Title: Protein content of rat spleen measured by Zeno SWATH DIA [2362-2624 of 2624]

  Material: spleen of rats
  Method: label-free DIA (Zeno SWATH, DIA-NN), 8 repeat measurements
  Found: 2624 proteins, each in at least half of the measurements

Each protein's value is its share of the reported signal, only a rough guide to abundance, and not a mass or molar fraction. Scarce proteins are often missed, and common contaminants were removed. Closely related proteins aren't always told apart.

rank	symbol	protein name	abundance (ppm)
2362	Carm1	Histone-arginine methyltransferase CARM1	14
2363	Ciao3	Cytosolic iron-sulfur assembly component 3	14
2364	Pofut1	GDP-fucose protein O-fucosyltransferase 1	14
2365	Mecr	Enoyl-[acyl-carrier-protein] reductase, mitochondrial	14
2366	Dad1	Dolichyl-diphosphooligosaccharide--protein glycosyltransferase subunit DAD1	14
2367	Hint3	Adenosine 5'-monophosphoramidase HINT3	14
2368	Aup1	Lipid droplet-regulating VLDL assembly factor AUP1	14
2369	Atg5	Autophagy protein 5	14
2370	Mcam	Cell surface glycoprotein MUC18	14
2371	Phf10	PHD finger protein 10	14
2372	Fhit	Bis(5'-adenosyl)-triphosphatase	14
2373	Mfn2	Mitofusin-2	14
2374	Gadd45gip1	Large ribosomal subunit protein mL64	14
2375	Bpnt2	Golgi-resident adenosine 3',5'-bisphosphate 3'-phosphatase	14
2376	Lpl	Lipoprotein lipase	14
2377	Nptxr	Neuronal pentraxin receptor	14
2378	Adgrg1	Adhesion G-protein coupled receptor G1	14
2379	Fbxo3	F-box only protein 3	14
2380	Sec14l2	SEC14-like protein 2	14
2381	Phldb1	Pleckstrin homology-like domain family B member 1	14
2382	Lyar	Cell growth-regulating nucleolar protein	14
2383	Ylpm1	YLP motif-containing protein 1	13
2384	Cnot9	CCR4-NOT transcription complex subunit 9	13
2385	Ctbp2	C-terminal-binding protein 2	13
2386	Mpc1	Mitochondrial pyruvate carrier 1	13
2387	Gimap8	GTPase IMAP family member 8	13
2388	Scamp1	Secretory carrier-associated membrane protein 1	13
2389	Gkap1	G kinase-anchoring protein 1	13
2390	Pde2a	cGMP-dependent 3',5'-cyclic phosphodiesterase	13
2391	Exoc6	Exocyst complex component 6	13
2392	Ndufaf7	Protein arginine methyltransferase NDUFAF7, mitochondrial	13
2393	Plaat3	Phospholipase A and acyltransferase 3	13
2394	Steap3	Metalloreductase STEAP3	13
2395	Pip5k1c	Phosphatidylinositol 4-phosphate 5-kinase type-1 gamma	13
2396	Prkaa2	5'-AMP-activated protein kinase catalytic subunit alpha-2	13
2397	Selenof	Selenoprotein F	13
2398	Sh3gl2	Endophilin-A1	13
2399	Dhx30	ATP-dependent RNA helicase DHX30	13
2400	Slc14a1	Urea transporter 1	13
2401	Tppp3	Tubulin polymerization-promoting protein family member 3	13
2402	Map4k3	Mitogen-activated protein kinase kinase kinase kinase 3	13
2403	Dhcr7	7-dehydrocholesterol reductase	13
2404	Nsdhl	Sterol-4-alpha-carboxylate 3-dehydrogenase, decarboxylating	13
2405	Apcs	Serum amyloid P-component	12
2406	Msra	Mitochondrial peptide methionine sulfoxide reductase	12
2407	Nf1	Neurofibromin	12
2408	Dhrs7b	Dehydrogenase/reductase SDR family member 7B	12
2409	Ggps1	Geranylgeranyl pyrophosphate synthase	12
2410	Mrpl24	Large ribosomal subunit protein uL24m	12
2411	Zw10	Centromere/kinetochore protein zw10 homolog	12
2412	Wdr7	WD repeat-containing protein 7	12
2413	Camk4	Calcium/calmodulin-dependent protein kinase type IV	12
2414	Mtmr6	Phosphatidylinositol-3,5-bisphosphate 3-phosphatase MTMR6	12
2415	Ghitm	Growth hormone-inducible transmembrane protein	12
2416	Gfm2	Ribosome-releasing factor 2, mitochondrial	12
2417	Slc4a2	Anion exchange protein 2	12
2418	Ppp2r5b	Serine/threonine-protein phosphatase 2A 56 kDa regulatory subunit beta isoform	12
2419	Secisbp2	Selenocysteine insertion sequence-binding protein 2	12
2420	Gstk1	Glutathione S-transferase kappa 1	12
2421	Stx18	Syntaxin-18	12
2422	Gucy1a2	Guanylate cyclase soluble subunit alpha-2	12
2423	Kcnd2	A-type voltage-gated potassium channel KCND2	12
2424	Pon1	Serum paraoxonase/arylesterase 1	12
2425	Svip	Small VCP/p97-interacting protein	12
2426	Scaf8	SR-related and CTD-associated factor 8	12
2427	Pank4	4'-phosphopantetheine phosphatase	12
2428	Zng1	Zinc-regulated GTPase metalloprotein activator 1	12
2429	Pitpnm1	Membrane-associated phosphatidylinositol transfer protein 1	11
2430	Nudt4	Diphosphoinositol polyphosphate phosphohydrolase 2	11
2431	Gosr1	Golgi SNAP receptor complex member 1	11
2432	Chi3l1	Chitinase-3-like protein 1	11
2433	Padi2	Protein-arginine deiminase type-2	11
2434	Serpind1	Heparin cofactor 2	11
2435	Carnmt1	Carnosine N-methyltransferase	11
2436	Kif2c	Kinesin-like protein KIF2C	11
2437	Pi4k2a	Phosphatidylinositol 4-kinase type 2-alpha	11
2438	Arhgap29	Rho GTPase-activating protein 29	11
2439	Map1a	Microtubule-associated protein 1A	11
2440	Mrpl10	Large ribosomal subunit protein uL10m	11
2441	Tfip11	Tuftelin-interacting protein 11	11
2442	Dpysl4	Dihydropyrimidinase-related protein 4	11
2443	Homer1	Homer protein homolog 1	11
2444	Slc8a1	Sodium/calcium exchanger 1	11
2445	Mrps7	Small ribosomal subunit protein uS7m	11
2446	Card9	Caspase recruitment domain-containing protein 9	11
2447	Zfp36l1	mRNA decay activator protein ZFP36L1	11
2448	Cep41	Centrosomal protein of 41 kDa	11
2449	Pbld	Phenazine biosynthesis-like domain-containing protein	11
2450	Slc25a46	Mitochondrial outer membrane protein SLC25A46	11
2451	Katnal1	Katanin p60 ATPase-containing subunit A-like 1	11
2452	Mapt	Microtubule-associated protein tau	10
2453	Rilpl1	RILP-like protein 1	10
2454	Ppp1r14a	Protein phosphatase 1 regulatory subunit 14A	10
2455	Cyp2g1	Cytochrome P450 2G1	10
2456	Nubp1	Cytosolic Fe-S cluster assembly factor NUBP1	10
2457	Ugdh	UDP-glucose 6-dehydrogenase	10
2458	Sardh	Sarcosine dehydrogenase, mitochondrial	10
2459	Elac2	Zinc phosphodiesterase ELAC protein 2	10
2460	Cpne7	Copine-7	10
2461	Inpp4a	Inositol polyphosphate-4-phosphatase type I A	10
2462	Maip1	m-AAA protease-interacting protein 1, mitochondrial	10
2463	Smg9	Nonsense-mediated mRNA decay factor SMG9	10
2464	Coq6	Ubiquinone biosynthesis monooxygenase COQ6, mitochondrial	10
2465	Mrpl17	Large ribosomal subunit protein bL17m	10
2466	Tmub1	Transmembrane and ubiquitin-like domain-containing protein 1	10
2467	Usp11	Ubiquitin carboxyl-terminal hydrolase 11	10
2468	Dnase2	Deoxyribonuclease-2-alpha	10
2469	Ggh	Gamma-glutamyl hydrolase	10
2470	Myadm	Myeloid-associated differentiation marker	9.9
2471	Plxna3	Plexin-A3	9.9
2472	Tdrd7	Tudor domain-containing protein 7	9.9
2473	Btd	Biotinidase	9.8
2474	Hras	GTPase HRas	9.8
2475	Ttc5	Tetratricopeptide repeat protein 5	9.8
2476	Cacna1s	Voltage-dependent L-type calcium channel subunit alpha-1S	9.7
2477	Manba	Beta-mannosidase	9.7
2478	Pdilt	Protein disulfide-isomerase-like protein of the testis	9.7
2479	Ndel1	Nuclear distribution protein nudE-like 1	9.7
2480	Gcc2	GRIP and coiled-coil domain-containing protein 2	9.6
2481	Ptpre	Receptor-type tyrosine-protein phosphatase epsilon	9.6
2482	Mlst8	Target of rapamycin complex subunit LST8	9.6
2483	Sdc4	Syndecan-4	9.6
2484	Gpr107	Protein GPR107	9.6
2485	Itpr2	Inositol 1,4,5-trisphosphate-gated calcium channel ITPR2	9.6
2486	Mrpl16	Large ribosomal subunit protein uL16m	9.5
2487	Esam	Endothelial cell-selective adhesion molecule	9.5
2488	Wdr35	WD repeat-containing protein 35	9.5
2489	Txnip	Thioredoxin-interacting protein	9.4
2490	Srr	Serine racemase	9.4
2491	Chchd4	Mitochondrial intermembrane space import and assembly protein 40	9.3
2492	Mark1	Serine/threonine-protein kinase MARK1	9.3
2493	Dtnbp1	Dysbindin	9.3
2494	Crat	Carnitine O-acetyltransferase	9.3
2495	Znf148	Zinc finger protein 148	9.2
2496	Nrp1	Neuropilin-1	9.2
2497	Mapk9	Mitogen-activated protein kinase 9	9.1
2498	Nsmce1	Non-structural maintenance of chromosomes element 1 homolog	9.1
2499	Mark3	MAP/microtubule affinity-regulating kinase 3	9.1
2500	Msrb2	Methionine-R-sulfoxide reductase B2, mitochondrial	9
2501	Neu1	Sialidase-1	9
2502	Mphosph8	M-phase phosphoprotein 8	8.9
2503	Fgf1	Fibroblast growth factor 1	8.9
2504	Mrps15	Small ribosomal subunit protein uS15m	8.9
2505	Cdk9	Cyclin-dependent kinase 9	8.8
2506	Naa35	N-alpha-acetyltransferase 35, NatC auxiliary subunit	8.7
2507	Ecsit	Evolutionarily conserved signaling intermediate in Toll pathway, mitochondrial	8.7
2508	Eif2b1	Translation initiation factor eIF2B subunit alpha	8.7
2509	Gpsm1	G-protein-signaling modulator 1	8.7
2510	Nfia	Nuclear factor 1 A-type	8.7
2511	Ier3ip1	Immediate early response 3-interacting protein 1	8.6
2512	Pih1d1	PIH1 domain-containing protein 1	8.5
2513	Gnpat	Dihydroxyacetone phosphate acyltransferase	8.5
2514	Stn1	CST complex subunit STN1	8.5
2515	Ptgr1	Prostaglandin reductase 1	8.4
2516	Enpp6	Glycerophosphocholine cholinephosphodiesterase ENPP6	8.4
2517	Cyp1b1	Cytochrome P450 1B1	8.4
2518	Slc12a5	Solute carrier family 12 member 5	8.3
2519	Rab29	Ras-related protein Rab-7L1	8.2
2520	Msrb1	Methionine-R-sulfoxide reductase B1	8.2
2521	Slc2a1	Solute carrier family 2, facilitated glucose transporter member 1	8.1
2522	Cds2	Phosphatidate cytidylyltransferase 2	8
2523	Pigs	GPI-anchor transamidase component PIGS	8
2524	Mrpl2	Large ribosomal subunit protein uL2m	7.9
2525	Dhx36	ATP-dependent DNA/RNA helicase DHX36	7.9
2526	Aldh1a3	Retinaldehyde dehydrogenase 3	7.9
2527	Ndrg2	Protein NDRG2	7.9
2528	Taco1	Translational activator of cytochrome c oxidase 1	7.9
2529	Cnot10	CCR4-NOT transcription complex subunit 10	7.9
2530	Tmed3	Transmembrane emp24 domain-containing protein 3	7.8
2531	Nfatc2ip	NFATC2-interacting protein	7.8
2532	Gypc	Glycophorin-C	7.8
2533	Crym	Ketimine reductase mu-crystallin	7.8
2534	Dnah1	Dynein axonemal heavy chain 1	7.7
2535	Dcaf11	DDB1- and CUL4-associated factor 11	7.5
2536	Rapgef2	Rap guanine nucleotide exchange factor 2	7.4
2537	Col2a1	Collagen alpha-1(II) chain	7.3
2538	Kynu	Kynureninase	7.3
2539	Nae1	NEDD8-activating enzyme E1 regulatory subunit	7.3
2540	Ubr5	E3 ubiquitin-protein ligase UBR5	7.2
2541	Septin10	Septin-10	7.2
2542	Mrpl46	Large ribosomal subunit protein mL46	7.2
2543	Marcksl1	MARCKS-related protein	7.2
2544	P08932	T-kininogen 2	7.2
2545	Isoc2	Isochorismatase domain-containing protein 2	7.2
2546	Mt-nd5	NADH-ubiquinone oxidoreductase chain 5	7.1
2547	Sfswap	Splicing factor, suppressor of white-apricot homolog	7.1
2548	Pfkfb1	6-phosphofructo-2-kinase/fructose-2,6-bisphosphatase 1	7.1
2549	Mrpl23	Large ribosomal subunit protein uL23m	7
2550	Mvk	Mevalonate kinase	7
2551	Tdrd3	Tudor domain-containing protein 3	7
2552	Ripor1	Rho family-interacting cell polarization regulator 1	6.9
2553	Ocln	Occludin	6.9
2554	Smpd2	Sphingomyelin phosphodiesterase 2	6.9
2555	F12	Coagulation factor XII	6.9
2556	Sil1	Nucleotide exchange factor SIL1	6.9
2557	Epn2	Epsin-2	6.8
2558	Alpl	Alkaline phosphatase, tissue-nonspecific isozyme	6.8
2559	Strbp	Spermatid perinuclear RNA-binding protein	6.8
2560	Clybl	Citramalyl-CoA lyase, mitochondrial	6.8
2561	Usp19	Ubiquitin carboxyl-terminal hydrolase 19	6.8
2562	Gnaz	Guanine nucleotide-binding protein G(z) subunit alpha	6.7
2563	Rxra	Retinoic acid receptor RXR-alpha	6.7
2564	Grk5	G protein-coupled receptor kinase 5	6.6
2565	Rnase4	Ribonuclease 4	6.5
2566	Taok2	Serine/threonine-protein kinase TAO2	6.5
2567	Ube2d1	Ubiquitin-conjugating enzyme E2 D1	6.5
2568	Acsbg1	Long-chain-fatty-acid--CoA ligase ACSBG1	6.5
2569	Pex14	Peroxisomal membrane protein PEX14	6.4
2570	Ncf1	Neutrophil cytosolic factor 1	6.4
2571	Itpr3	Inositol 1,4,5-trisphosphate-gated calcium channel ITPR3	6.2
2572	Tmem33	Transmembrane protein 33	6.2
2573	Ube2f	NEDD8-conjugating enzyme UBE2F	6.2
2574	Cdc42ep2	Cdc42 effector protein 2	6.2
2575	Spryd4	SPRY domain-containing protein 4	6.1
2576	Q642A4	UPF0598 protein C8orf82 homolog	5.9
2577	Dpcd	Protein DPCD	5.9
2578	Nqo1	NAD(P)H dehydrogenase [quinone] 1	5.9
2579	Aebp1	Adipocyte enhancer-binding protein 1	5.8
2580	Sqstm1	Sequestosome-1	5.8
2581	Sell	L-selectin	5.7
2582	Abcc3	ATP-binding cassette sub-family C member 3	5.7
2583	Rab4a	Ras-related protein Rab-4A	5.6
2584	Prune2	Protein prune homolog 2	5.6
2585	Selenos	Selenoprotein S	5.6
2586	Pcsk1n	ProSAAS	5.6
2587	Plod3	Multifunctional procollagen lysine hydroxylase and glycosyltransferase LH3	5.5
2588	Orc4	Origin recognition complex subunit 4	5.4
2589	Ag2	Uncharacterized protein C11orf96 homolog	5.4
2590	Hsd17b13	17-beta-hydroxysteroid dehydrogenase 13	5.2
2591	C8b	Complement component C8 beta chain	5.1
2592	Marf1	Meiosis regulator and mRNA stability factor 1	5
2593	Ampd3	AMP deaminase 3	5
2594	Arhgap24	Rho GTPase-activating protein 24	5
2595	Il1rap	Interleukin-1 receptor accessory protein	5
2596	Ubxn4	UBX domain-containing protein 4	4.9
2597	Mgp	Matrix Gla protein	4.8
2598	Dhodh	Dihydroorotate dehydrogenase (quinone), mitochondrial	4.8
2599	Sts	Steryl-sulfatase	4.7
2600	Tbl3	Transducin beta-like protein 3	4.4
2601	Plod1	Procollagen-lysine,2-oxoglutarate 5-dioxygenase 1	4.3
2602	Sit1	Signaling threshold-regulating transmembrane adapter 1	4.2
2603	Fmc1	Protein FMC1 homolog	4.2
2604	Ints11	Integrator complex subunit 11	4.1
2605	Fbxl15	F-box/LRR-repeat protein 15	4.1
2606	Fbxl20	F-box/LRR-repeat protein 20	4.1
2607	Vwa1	von Willebrand factor A domain-containing protein 1	4
2608	P3h1	Prolyl 3-hydroxylase 1	4
2609	Cd99l2	CD99 antigen-like protein 2	4
2610	Vhl	von Hippel-Lindau disease tumor suppressor	3.9
2611	Cdk18	Cyclin-dependent kinase 18	3.8
2612	Pnpla7	Patatin-like phospholipase domain-containing protein 7	3.8
2613	Knstrn	Small kinetochore-associated protein	3.7
2614	Lysmd1	LysM and putative peptidoglycan-binding domain-containing protein 1	3.7
2615	Aptx	Aprataxin	3.7
2616	Igfals	Insulin-like growth factor-binding protein complex acid labile subunit	3.5
2617	Xpnpep3	Xaa-Pro aminopeptidase 3	3.5
2618	Aplp2	Amyloid beta precursor like protein 2	3.2
2619	Ufsp2	Ufm1-specific protease 2	3.2
2620	Znf622	Cytoplasmic 60S subunit biogenesis factor ZNF622	3.1
2621	Nfkbib	NF-kappa-B inhibitor beta	2.9
2622	Ankle2	Ankyrin repeat and LEM domain-containing protein 2	2.6
2623	Micu1	Calcium uptake protein 1, mitochondrial	1.8
2624	Dynll2	Dynein light chain 2, cytoplasmic	1.7